**LOC_Os03g51080 Glutamate decarboxylase, Oryza sativa**

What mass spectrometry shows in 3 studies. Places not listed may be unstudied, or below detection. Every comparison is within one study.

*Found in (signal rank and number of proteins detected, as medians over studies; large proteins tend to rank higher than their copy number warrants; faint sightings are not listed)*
- anther — rank 81 of 1700 (1 study)
- leaf (Oryza sativa with Magnaporthe oryzae) — rank 250 of 2300 (1 study)
- shoot (Oryza sativa with Rhizoctonia solani) — rank 1000 of 4300 (1 study)
- shoot — rank 1100 of 4300 (1 study)

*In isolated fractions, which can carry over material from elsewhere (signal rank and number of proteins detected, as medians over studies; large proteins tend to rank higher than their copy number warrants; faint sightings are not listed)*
- shoot, extracellular vesicles (Oryza sativa with Rhizoctonia solani) — rank 880 of 3300 (1 study)